Kynurenine-pathway metabolites in urine of people with membranous lupus nephritis (Homo sapiens)

Morning urine was collected on the day of kidney biopsy from patients with systemic lupus erythematosus referred for proteinuria, and analysed by targeted LC-MS/MS for tryptophan and its kynurenine-pathway breakdown products. These patients were classed by biopsy as having membranous lupus nephritis (class V), a form in which immune deposits lie along the outer side of the glomerular basement membrane, alone or together with proliferative lesions.

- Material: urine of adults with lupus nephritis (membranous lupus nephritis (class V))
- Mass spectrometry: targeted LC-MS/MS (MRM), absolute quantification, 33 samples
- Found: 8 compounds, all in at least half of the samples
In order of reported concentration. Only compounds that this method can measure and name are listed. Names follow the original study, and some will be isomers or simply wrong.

- Tryptophan
- Kynurenic acid
- 3-Hydroxykynurenine
- Quinolinic acid
- Kynurenine
- 3-Hydroxyanthranilic acid
- Xanthurenic acid
- Picolinic acid

Tryptophan and kynurenic acid lead this small panel, and picolinic acid is at the bottom. Heavy proteinuria and reduced kidney function in these patients can change urine composition.